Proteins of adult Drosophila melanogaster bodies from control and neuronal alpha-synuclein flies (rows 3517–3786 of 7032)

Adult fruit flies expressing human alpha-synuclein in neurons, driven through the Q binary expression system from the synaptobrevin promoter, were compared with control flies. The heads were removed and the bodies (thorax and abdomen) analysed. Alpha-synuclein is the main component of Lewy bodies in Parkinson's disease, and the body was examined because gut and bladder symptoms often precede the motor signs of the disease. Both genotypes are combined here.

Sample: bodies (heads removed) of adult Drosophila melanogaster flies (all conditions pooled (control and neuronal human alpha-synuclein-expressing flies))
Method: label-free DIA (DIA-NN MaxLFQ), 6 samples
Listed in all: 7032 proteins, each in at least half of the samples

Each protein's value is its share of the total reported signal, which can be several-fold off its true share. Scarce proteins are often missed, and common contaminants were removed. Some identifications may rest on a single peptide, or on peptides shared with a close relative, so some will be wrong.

gene,accession,protein,abundance (ppm)
BEST:CK00246,Q8T0T9,Transmembrane protein 35A,17
Swip-1,Q9VJ26,EF-hand domain-containing protein D2 homolog,17
IMPPP,Q8ML70,Immune-induced peptides,17
CAH3,Q9W3C8,"Carbonic anhydrase 3, isoform A",17
Dhc98D,Q9VAV5,"Dynein heavy chain at 89D, isoform B",17
Hrs,Q960X8,Hepatocyte growth factor-regulated tyrosine kinase substrate,17
Dmel\CG31007,Q4V6F6,IP04476p,17
Dmel\CG12020,Q9W083,J domain-containing protein,17
Ca-beta,M9PD84,"Ca2+-channel-protein-beta-subunit, isoform L",17
dre4,Q8IRG6,FACT complex subunit spt16,17
cg12288,Q9VJG2,RRM domain-containing protein,17
Dmel\CG16772,Q9VIQ6,FI17342p1,17
Bdbt,Q9VDE4,Protein Bride of doubletime,17
Zip102B,Q9V4C6,"Zinc/iron regulated transporter-related protein 102B, isoform E",17
Cbp80,Q7K4N3,Nuclear cap-binding protein subunit 1,17
Larp4B,Q9I7T7,La-related protein Larp4B,17
Dmel\CG18231,Q9VVQ7,P4Hc domain-containing protein,17
snRNP-U1-70K,P17133,U1 small nuclear ribonucleoprotein 70 kDa,17
Tim22,Q8IN78,Mitochondrial import inner membrane translocase subunit Tim22,17
anon-35Fc,Q9V3I6,Transmembrane protein 147,17
Dmel\CG9175,Q9VMH4,FI09914p,17
dock,Q8IPW2,SH2/SH3 adapter protein dreadlocks,17
Ugalt,O76865,EG:100G10.5 protein,17
Snap24,Q9VH76,Synaptosomal-associated protein,17
CHKov2,Q9VBS0,CHK domain ov2,17
AP-1sigma,B8A403,AP complex subunit sigma,17
Dmel\CG9752,Q9W2I2,Queuosine salvage protein,17
Dmel\CG7025,Q9VLZ1,Peptidase_M14 domain-containing protein,17
Ugt36A1,Q9VQT0,IP04436p,17
mRpL51,Q9VLJ9,Large ribosomal subunit protein mL51,16
Dmel\CG5823,Q9VEJ4,Ubiquitin-conjugating enzyme E2 J2,16
mRpL12,Q9VSR5,GM03767p,16
SPARC,O97365,BM-40,16
ATP8A,B7YZF8,Phospholipid-transporting ATPase,16
Tomosyn,Q9VYK6,"Tomosyn, isoform C",16
alpha-Man-IIb,Q9VF33,Alpha-mannosidase,16
Alg9,Q9VBV8,"Alpha-1,2-mannosyltransferase Alg9",16
grass,Q9VB68,Serine protease grass,16
Dmel\CG6106,Q9VWW1,Allantoinase,16
Sec71,Q9VJW1,LD29171p,16
hook,Q24185,Protein hook,16
Rox8,Q8IMX4,FI04408p,16
Dmel\CG6299,Q9VXV1,RH52220p,16
gfzf,Q6NP69,GST-containing FLYWCH zinc-finger protein,16
Dmel\CG1607,A0A0B4KHK8,"Uncharacterized protein, isoform C",16
Mvl,P49283,Protein Malvolio,16
Dmel\CG5346,Q9VCZ2,FI07970p,16
Dmel\CG17493,M9PGG8,"Uncharacterized protein, isoform B",16
Dmel\CG14607,Q9VI81,FI18455p1,16
Dmel\CG5335,A1ZBB1,Galectin,16
Dmel\CG7791,A1Z6H6,Peptidase_M3 domain-containing protein,16
snf,P43332,U1 small nuclear ribonucleoprotein A,16
Prp3,Q9VW52,"Precursor RNA processing 3, isoform A",16
DmP29,Q9W0X3,LD24657p,16
BcDNA:RH52355,A0A0B4K8A8,"Uncharacterized protein, isoform B",16
alpha-Man-IIa,Q24451,Alpha-mannosidase 2,16
Pkcdelta,P83099,Putative protein kinase C delta type homolog,16
CG14043,Q9VMX1,KIF-binding protein,16
Dmel\CG14715,Q9VGK3,Peptidylprolyl isomerase,16
mRpL49,Q9VYI3,Large ribosomal subunit protein mL49,16
Orct,Q9VCA2,Organic cation transporter protein,16
Cyp4s3,Q9VXY0,Probable cytochrome P450 4s3,16
Cyp4e1,Q9V4T5,Probable cytochrome P450 4e1,16
Dmel\CG13326,Q7JYM7,GH11924p,16
tn,B7YZK8,"Thin, isoform C",16
Dmel\CG15456,Q9VRA0,Migration and invasion enhancer 1,16
Slimp,Q95T19,Serine--tRNA synthetase-like protein Slimp,16
Yqy,Q9VWJ0,SD10554p,16
Crag,Q9W3D3,DENN domain-containing protein Crag,16
SRPK,A0A6M3Q7C8,"SR protein kinase, isoform E",16
Dmel\CG1344,A1Z6G6,"Uncharacterized protein, isoform A",16
Mdr49,Q00449,Multidrug resistance protein homolog 49,16
Dmel\CG13473,Q9VUG9,Thioredoxin-1,16
Adk3,Q7JWW6,Adenosine kinase,16
mat1,Q9VDC8,ATP synthase subunit C lysine N-methyltransferase,16
LeuRS-m,Q9VZ82,Leucyl-tRNA synthetase,16
anon-WO0140519.111,Q9W172,CG3483 protein,16
Pkn,A1Z7T0,Serine/threonine-protein kinase N,16
Acn,Q9VJ12,"Acinus, isoform A",16
TSG101,Q9VVA7,Tumor suppressor protein 101,16
bumpel,Q9VGP3,Brother of rumpel,16
Abi,A0A0B4K774,"Abelson interacting protein, isoform D",16
Hlc,Q9VRI0,RNA helicase,16
PIG-G,A1Z705,GPI ethanolamine phosphate transferase 2,16
gh06087,Q86BM0,"Uncharacterized protein, isoform A",16
Tssk2,Q8T4D4,AT03158p,16
PNPase,Q9V9X7,Polyribonucleotide nucleotidyltransferase,16
Art1,Q9VGW7,Arginine methyltransferase 1,16
Nmd3,O46050,60S ribosomal export protein NMD3,16
syd,Q9GQF1,JNK-interacting protein 3,16
Pdp,Q9W3Q1,GM14286p,16
DCTN4-p62,Q7K130,"Dynactin 4, p62 subunit",16
Dmel\CG12093,Q9VZX8,AT02196p,16
yellow-f2,Q9VG08,L-dopachrome tautomerase yellow-f2,16
Datp,Q4V6M1,Bis(5'-nucleosyl)-tetraphosphatase [asymmetrical],16
CG17338,Q8MT77,LD28489p,16
Dim1,Q8SZ87,Thioredoxin-like protein,16
Dmel\CG1998,Q9VYD2,RE26969p,16
caz,Q27294,RNA-binding protein cabeza,16
Mco1,Q9VLC3,FI03373p,16
Dmel\CG14641,Q95RB1,Pre-mRNA-splicing factor RBM22,16
Dmel\CG10862,Q9I7T6,E2 ubiquitin-conjugating enzyme,16
Ltn1,Q9VW09,E3 ubiquitin-protein ligase listerin,16
Cip4,A8JNK4,"Cdc42-interacting protein 4, isoform B",16
Ugt301D1,Q9VJ81,UDP-glucuronosyltransferase,16
Ggamma1,P38040,Guanine nucleotide-binding protein subunit gamma-1,16
Hcf,Q9V4C8,Host cell factor,16
mTerf5,Q9VEB4,"Transcription termination factor 5, mitochondrial",16
Drep2,A8DY77,"DNAation factor-related protein 2, isoform B",16
noi,O46106,Splicing factor 3A subunit 3,16
slim,A1ZB86,Kelch domain-containing protein 10 homolog,16
Dmel\CG7943,Q7K483,SD08549p,16
Elp3,Q9VQZ6,Elongator complex protein 3,16
RpLP0-like,Q7K1Q7,Ribosome assembly factor mrt4,16
yata,Q9VAH7,N-terminal kinase-like protein,16
RnpS1,Q9VHC0,LD23870p,16
NdufAF4,Q9VH39,NADH dehydrogenase [ubiquinone] 1 alpha subcomplex assembly factor 4,16
CG2200,Q9VYH3,Probable alpha-aspartyl dipeptidase,16
Gagr,Q9VV55,GH08429p,16
BomBc3,Q9VD48,"Bomanin bicipital 3, isoform A",16
Den1,E1JH43,"Deneddylase 1, isoform C",16
CG13096,Q9VLK2,Ribosomal L1 domain-containing protein CG13096,16
Rsf1,Q24491,RNA-binding protein Rsf1,16
PP2C,Q9VR62,GM14138p,16
eIF2Bdelta,Q9W1Q8,"Eukaryotic translation initiation factor 2B subunit delta, isoform A",16
Nsun2,Q9W4M9,tRNA (cytosine(34)-C(5))-methyltransferase,16
Not1,A0A0B4LEZ3,"Not1, isoform H",16
GLaz,A1Z991,"Glial lazarillo, isoform A",16
Svil,X2JAM4,"Supervillin, isoform AE",16
Su(dx),Q9Y0H4,E3 ubiquitin-protein ligase Su(dx),16
Top3beta,O96651,DNA topoisomerase 3-beta,16
HUWE1,X2JF73,HECT-type E3 ubiquitin transferase,16
Non3,Q9VEB3,Ribosome production factor 2 homolog,16
Dmel\CG13293,M9PER3,"Uncharacterized protein, isoform D",16
Itpr,P29993,"Inositol 1,4,5-trisphosphate receptor",16
SkpB,Q7KJ69,GEO01805p1,16
Smg5,Q9V414,LD36341p,16
brm,P25439,ATP-dependent helicase brm,16
NEST:bs19f07,Q8IP17,GEO12041p1,16
Rab9,Q9VIW6,small monomeric GTPase,16
Orcokinin,Q9W1F8,GEO08248p1,16
Dmel\CG3640,Q9W129,SCP domain-containing protein,16
Dmel\CG10859,Q9VJY4,GH14707p,16
Impbeta11,Q7K0Q2,Importin beta11,16
Dmel\CG3719,O76877,EG:132E8.3 protein,16
Dmel\CG5326,Q9VCZ0,Elongation of very long chain fatty acids protein,16
Ehbp1,A4UZL3,"Eps15 homology domain containing protein-binding protein 1, isoform F",16
Gba1a,Q9VCJ4,Glucosylceramidase,16
mRpS14,Q9VWI3,"28S ribosomal protein S14, mitochondrial",16
Myb,P04197,Myb protein,16
CRIF,Q9VP13,"39S ribosomal protein L59, mitochondrial",16
Rrp40,Q8IPX7,Exosome complex component RRP40,16
VGlut,Q9VQC0,"Vesicular glutamate transporter, isoform A",16
Dmel\CG13658,Q9VBT3,CHK domain-containing protein,16
Nulp1,Q9Y109,BcDNA.GH11023,16
CG2164,Q8IMJ2,Uncharacterized protein,16
Dmel\CG43066,A0A0B4K7V4,Transporter,16
Clp,Q9VPT8,Cleavage and polyadenylation specificity factor subunit 4,16
PIG-S,Q9VC10,Phosphatidylinositol glycan anchor biosynthesis class S,16
Sgs5,P07701,Salivary glue protein Sgs-5,16
Dmel\CG12464,A1Z9G4,Complex I-9kD,16
Ubr1,Q9VX91,E3 ubiquitin-protein ligase UBR1,16
Dmel\CG10912,Q7K1H9,GH07575p,15
COX5BL,Q9VMB8,Cytochrome c oxidase subunit 5B-like,15
mtgo,B7YZW3,"Miles to go, isoform E",15
Pgant4,Q8IA42,N-acetylgalactosaminyltransferase 4,15
BcDNA:RH44966,Q9W257,RH13652p,15
row,A0A0B4KER0,"Relative of woc, isoform C",15
Dmel\CG12581,Q9VMY3,FI19613p1,15
GAA1,Q9W464,Glycosylphosphatidylinositol anchor attachment 1,15
CG11583,Q9VZE6,Ribosome biogenesis protein BRX1 homolog,15
Dmel\CG6055,Q9VM07,RE43931p,15
mRpL35,Q8MS27,Large ribosomal subunit protein bL35m,15
Dmel\CG2765,Q9W0X5,MIP21584p,15
Rme-8,A1Z7S0,"Receptor mediated endocytosis 8, isoform A",15
ND-20L,Q9VAK5,"NADH dehydrogenase (Ubiquinone) 20 kDa subunit-like, isoform A",15
numb,P16554,Protein numb,15
Dmel\CG8312,Q9VHA6,FI05246p,15
MsrA,P08761,Peptide methionine sulfoxide reductase,15
Arc2,Q7JV70,Activity-regulated cytoskeleton associated protein 2,15
Nedd4,Q9VVI3,E3 ubiquitin-protein ligase Nedd-4,15
Dmel\CG42672,Q9W2I0,"Ankyrin repeat-rich membrane spanning, isoform P",15
MFS3,Q9VPX2,Major facilitator superfamily transporter 3,15
Arp10,Q9VWE8,"Actin-related protein 10, isoform A",15
Polr2C,O97183,DNA-directed RNA polymerase II subunit RPB3,15
Fgop2,Q9VM65,FGFR1 oncogene partner 2 homolog,15
Dmel\CG42380,B7YZN4,GH02741p3,15
Ih,A1Z9N7,"I[[h]] channel, isoform E",15
Dm GMCdelta1,Q9VY06,FI04917p,15
ECSIT,Q9U6M0,"Evolutionarily conserved signaling intermediate in Toll pathway, mitochondrial",15
BcDNA:RH68528,Q8SXV4,RH68528p,15
nocte,Q9W2U7,LP18708p,15
eIF4E4,Q9VRY0,eIF-4F 25 kDa subunit,15
waw,Q9VRH6,"Translation factor waclaw, mitochondrial",15
Dmel\CG9497,Q9VMF1,"Uncharacterized protein, isoform A",15
zyd,Q5LJX8,"Zydeco, isoform F",15
Cmtr1,Q9W4N2,Cap-specific mRNA (nucleoside-2'-O-)-methyltransferase 1,15
Sec3,Q9VVG4,Exocyst complex component 1,15
Dmel\CG42828,A0A0B4JDE7,BPTI/Kunitz inhibitor domain-containing protein,15
SLIRP2,Q9VHP3,GEO11133p1,15
MetRS-m,Q9VFL5,"Methionine--tRNA ligase, mitochondrial",15
Alg7,Q9VK30,GlcNAc-1-P transferase,15
mRpL55,Q9VE04,Large ribosomal subunit protein mL55,15
Elys,Q9VWE6,Protein ELYS homolog,15
Mocs2B,Q9VBX2,Molybdopterin synthase catalytic subunit,15
38C.2,Q9VIN6,"Uncharacterized protein, isoform A",15
CG17633,Q9VL86,Zinc carboxypeptidase A 1,15
ari-1,Q94981,E3 ubiquitin-protein ligase ariadne-1,15
Ance-4,A1Z7M8,Angiotensin-converting enzyme,15
CG15780,Q9W4B0,IP03738p,15
Dmel\CG14434,X2JAQ5,"Uncharacterized protein, isoform C",15
Ate1,O96539,Arginyl-tRNA--protein transferase 1,15
Cyp4p3,Q9V559,Probable cytochrome P450 4p3,15
Dmel\CG6293,Q9VH02,LD30822p,15
Srg2,Q961K4,GH19118p,15
Dmel\CG4849,Q9VAX8,116 kDa U5 small nuclear ribonucleoprotein component,15
ArfGAP1,Q9VTX5,"ADP-ribosylation factor GTPase activating protein 1, isoform A",15
CG1161,Q9VNA4,Uncharacterized protein CG1161,15
Dmel\CG15369,Q9W370,GEO12084p1,15
Khk,Q9VW84,RE49431p,15
Amun,Q9VYV4,"Amun, isoform A",15
Dmel\CG31415,Q8INN3,GEO10772p1,15
Ccz1,Q9VZL5,Vacuolar fusion protein CCZ1 homolog,15
l(1)G0196,Q9VR59,Inositol hexakisphosphate and diphosphoinositol-pentakisphosphate kinase,15
Dmel\CG31705,Q9VKG4,BcDNA.GH07269,15
pch2,Q8SX76,LD24646p,15
cmb,Q9VU76,"Combover, isoform A",15
Dmel\CG5114,M9NE98,"Uncharacterized protein, isoform B",15
Dmel\CG31157,Q8INH8,"Uncharacterized protein, isoform C",15
Dmel\CG42470,E1JHF6,Seminal fluid protein,15
Rfk,O76206,Putative riboflavin kinase,15
Pym,P82804,Partner of Y14 and mago,15
eIF2D,Q9NG60,Eukaryotic translation initiation factor 2D,15
cib,O97428,"Ciboulot, isoform A",15
CG31367,A0A0B4KFB8,"Uncharacterized protein, isoform C",15
Ttc7,Q7KN74,"Tetratricopeptide repeat domain 7, isoform A",15
Dmel\CG9664,Q0E8U2,"Uncharacterized protein, isoform A",15
anon-SAGE:Wang-055,Q9VVQ5,Procollagen-proline 4-dioxygenase,15
nito,Q7KMJ6,RNA-binding protein spenito,15
sktl,Q9W2R3,Phosphatidylinositol 4-phosphate 5-kinase type-1 sktl,15
Gnpat,A0A0B4KHK0,"Dihydroxyacetone phosphate acyltransferase, isoform C",15
Dif,P98149,Dorsal-related immunity factor Dif,15
Dmel\CG14933,Q9VKE7,GH09228p1,15
Mgat1,Q60GL7,"Alpha1,3-mannose beta1,2-N-acetylglucosaminyltransferase 1",15
anon-WO0140519.32,Q8IPJ1,"Uncharacterized protein, isoform E",15
Prp39,Q7KRW8,Pre-mRNA-processing factor 39,15
Mon1,Q9VR38,Vacuolar fusion protein MON1 homolog,15
Dmel\CG17660,Q9VQ34,GH17801p,15
Vav,Q9NHV9,Protein vav,15
CG9645,Q8ING0,Peptidase S1 domain-containing protein,15
Dmel\CG11158,Q9I7S2,RH22417p,15
Dmel\CG9205,Q9W0K9,LD10220p,15
RabGGTb,Q9XZ68,Geranylgeranyl transferase type-2 subunit beta,15
LP05416,Q9V3U5,CG7916 protein,15
Jasper,Q9VAA9,"JIL-1 anchoring and stabilizing protein, isoform A",15
Snmp1,Q9VDD3,Sensory neuron membrane protein 1,15
rg,Q9W4E2,Neurobeachin,15
Cpr100A,Q9VA32,Cuticular protein 100A,15
CG13818,A0A0B4K709,"Uncharacterized protein, isoform E",15
Dmel\CG17110,Q8T490,N-acyl-aliphatic-L-amino acid amidohydrolase,15
Pcyt2,Q9W0D9,choline-phosphate cytidylyltransferase,15
lectin-21Ca,Q9VPS2,IP21085p,15
Fam114A,Q9VF39,FI01459p,15
Tbc1d15-17,Q9VPL5,TBC1 domain family member 15,15
Fatp3,Q8SXR7,"Fatty acid transport protein 3, isoform A",15
Irc,Q9VEP8,GH11385p,15
Dmel\CG15908,Q4QPU3,Synaptic plasticity regulator PANTS,15
mRpS28,A1ZBA5,FI07234p,15
Dmel\CG12811,Q9VH37,IP06524p,15
ZnT49B,A1Z935,Solute carrier family 30 member 9,15